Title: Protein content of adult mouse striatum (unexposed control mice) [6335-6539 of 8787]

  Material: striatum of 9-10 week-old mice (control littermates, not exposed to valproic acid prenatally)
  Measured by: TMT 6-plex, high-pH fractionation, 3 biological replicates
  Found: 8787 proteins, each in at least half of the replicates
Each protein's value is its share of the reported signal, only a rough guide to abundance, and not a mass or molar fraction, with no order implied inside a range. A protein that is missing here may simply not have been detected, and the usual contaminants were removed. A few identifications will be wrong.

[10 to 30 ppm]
Abcd1 [P48410]; Aig1 [Q9D8B1]; Ankrd45 [Q810N6]; Antxr1 [Q9CZ52]; Arhgef28 [P97433]; Arid2 [E9Q7E2]; Arl2 [Q9D0J4]; Arrdc1 [Q99KN1]; Atp13a5 [Q3TYU2]; Atxn3 [Q9CVD2]; Bad [Q61337]; Borcs7 [Q9CRC6].
Btbd10 [Q80X66]; Bud13 [Q8R149]; C1qb [P14106]; Cabp1 [Q9JLK7]; Cacfd1 [Q8BG21]; Cactin [Q9CS00]; Camta1 [A2A891]; Casd1 [Q7TN73]; Castor2 [Q8CAB8]; Cbln4 [Q8BME9]; Cd63 [P41731]; Cdc42ep2 [Q8JZX9].
Cdk7 [Q03147]; Cep290 [Q6A078]; Cers6 [Q8C172]; Cfap410 [Q8C6G1]; Clcn7 [O70496]; Cmc4 [Q61908]; Commd7 [Q8BG94]; Cpq [Q9WVJ3]; Crybg3 [Q80W49]; Csf1r [P09581]; Ctnnal1 [O88327]; Ctsf [Q9R013].
Ctss [O70370]; Cutc [Q9D8X1]; Dctpp1 [Q9QY93]; Dcun1d5 [Q9CXV9]; Dcx [O88809]; Ddx25 [Q9QY15]; Ddx41 [Q91VN6]; Dnajc12 [Q9R022]; Drap1 [Q9D6N5]; Drd2 [P61168]; Eeig2 [Q8BQS4]; Efcab14 [Q8BGQ6].
Efhd1 [Q9D4J1]; Ehmt1 [Q5DW34]; Eif6 [O55135]; Enc1 [O35709]; Erbb3 [Q61526]; Exosc1 [Q9DAA6]; Exosc2 [Q8VBV3]; Exosc8 [Q9D753]; Extl3 [Q9WVL6]; Fa2h [Q5MPP0]; Faim2 [Q8K097]; Fam151b [D3YUE4].
Fam219a [Q9D772]; Fgf1 [P61148]; Fkbp9 [Q9Z247]; Flnc [Q8VHX6]; Fv1 [P70213]; Gal3st3 [P61315]; Gbp6 [A0A0G2JDV3]; Gimap4 [Q99JY3]; Gjc2 [Q8BQU6]; Gng10 [Q9CXP8]; Gpam [Q61586]; Gpat3 [Q8C0N2].
Gpn1 [Q8VCE2]; Hk2 [O08528]; Hs2st1 [Q8R3H7]; Hspb8 [Q9JK92]; Hykk [Q5U5V2]; Ifngr1 [P15261]; Irf2bp2 [E9Q1P8]; Kbtbd8 [Q3UQV5]; Kcnj16 [Q9Z307]; Kcnj3 [P63250]; Kin [Q8K339]; Klhl29 [Q80T74].
Leng8 [Q8CBY3]; Lgals3 [P16110]; Lpcat1 [Q3TFD2]; Lrch3 [Q8BVU0]; Lrrc1 [Q80VQ1]; Lrrc75a [Q7TSF4]; Lyplal1 [Q3UFF7]; Lyrm1 [Q9CQB7]; Map3k2 [Q61083]; Mapda [Q80SY6]; Mapkapk2 [P49138]; Mblac1 [Q8BWY4].
Mcoln1 [Q99J21]; Meaf6 [Q2VPQ9]; Mettl15 [Q9DCL4]; Mlip [Q5FW52]; Mmp17 [Q9R0S3]; Mob1b [Q8BPB0]; Mphosph6 [Q9D1Q1]; Mrpl49 [Q9CQ40]; Mrpl54 [Q9CPW3]; Mrps12 [O35680]; Mthfd2l [D3YZG8]; Mug1 [P28665].
Mvb12a [Q78HU3]; Myh7b [A2AQP0]; Nat9 [Q3UG98]; Ncf1 [Q09014]; Nktr [P30415]; Npy5r [O70342]; Nr1d1 [Q3UV55]; Nrbf2 [Q8VCQ3]; Nsun6 [Q7TS68]; Nubp2 [Q9R061]; Nup43 [P59235]; Oprk1 [P33534].
Osbpl5 [Q9ER64]; Ovca2 [Q9D7E3]; Pcnx1 [Q9QYC1]; Pdlim4 [P70271]; Pdp2 [Q504M2]; Pex6 [Q99LC9]; Phf20l1 [Q8CCJ9]; Phlda1 [Q62392]; Pias2 [Q8C5D8]; Pla2g12a [Q9EPR2]; Pla2g4e [Q50L42]; Plaat3 [Q8R3U1].
Plekhf2 [Q91WB4]; Plod1 [Q9R0E2]; Pml [Q60953]; Pnma8a [Q80VM8]; Polg [P54099]; Polr1a [O35134]; Polr2c [P97760]; Ppil3 [Q9D6L8]; Ppp2r1b [Q7TNP2]; Prickle1 [Q3U5C7]; Prkn [Q9WVS6]; Prpf18 [Q8BM39].
Ptpn3 [A2ALK8]; Pwwp3a [Q6DID5]; Uncharacterized protein C11orf87 homolog (Q32M26); Ralgps2 [Q9ERD6]; Rbm33 [Q9CXK9]; Rbms1 [Q91W59]; Reep6 [Q9JM62]; Rgl1 [Q60695]; Ring1 [O35730]; Rnd2 [Q9QYM5]; Rnf114 [Q9ET26]; Rnf185 [Q91YT2].
Rnf2 [Q9CQJ4]; Rpp30 [O88796]; Rusc1 [Q8BG26]; Saal1 [Q9D2C2]; Sdsl [Q8R238]; Sec61a1 [P61620]; Serpina3n [Q91WP6]; Slc30a5 [Q8R4H9]; Slc35g2 [D3YVE8]; Slit1 [Q80TR4]; Smc2 [Q8CG48]; Smyd2 [Q8R5A0].
Steap3 [Q8CI59]; Stmn2 [P55821]; Stxbp2 [Q64324]; Suds3 [Q8BR65]; Syndig1 [A2ANU3]; Taf3 [Q5HZG4]; Taf6l [Q8R2K4]; Tatdn3 [Q3U1C6]; Tbc1d32 [Q3URV1]; Tesk1 [O70146]; Thoc7 [Q7TMY4]; Timm22 [Q9CQ85].
Tle1 [Q62440]; Tmem192 [Q9CXT7]; Tpst1 [O70281]; Trim37 [Q6PCX9]; Tsc22d2 [E9Q7M2]; Tsc22d3 [Q9Z2S7]; Tsga10 [Q6NY15]; Tspyl5 [Q69ZB3]; Tssc4 [Q9JHE7]; Txnl4b [Q8BUH1]; Tyw5 [A2RSX7]; Ucp3 [P56501].
Utp14a [Q640M1]; Utp3 [Q9JI13]; Vash1 [Q8C1W1]; Vwa5b2 [Q3UR50]; Wbp4 [Q61048]; Wdr53 [Q9DB94]; Xylb [Q3TNA1]; Yipf3 [Q3UDR8]; Zcchc24 [B2RVL6]; Zdhhc6 [Q9CPV7]; Zmat4 [Q8BZ94]; Znf346 [Q9R0B7].
Znf704 [Q9ERQ3].